== malate dehydrogenase, cytoplasmic (XP_001494315.1) in Equus caballus ==

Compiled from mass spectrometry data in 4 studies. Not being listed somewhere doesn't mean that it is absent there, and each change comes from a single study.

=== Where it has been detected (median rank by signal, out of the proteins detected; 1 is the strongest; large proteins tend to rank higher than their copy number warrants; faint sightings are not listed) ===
conceptus | no. 34 of 730 (1 study)
gluteal muscle | no. 70 of 310 (1 study)

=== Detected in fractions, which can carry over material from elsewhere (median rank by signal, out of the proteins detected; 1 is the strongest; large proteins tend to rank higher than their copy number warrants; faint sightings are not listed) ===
uterine fluid, extracellular vesicles | no. 230 of 950 (1 study)

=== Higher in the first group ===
serum of horses | atypical myopathy vs co-grazing horses | 8.3-fold (n=23)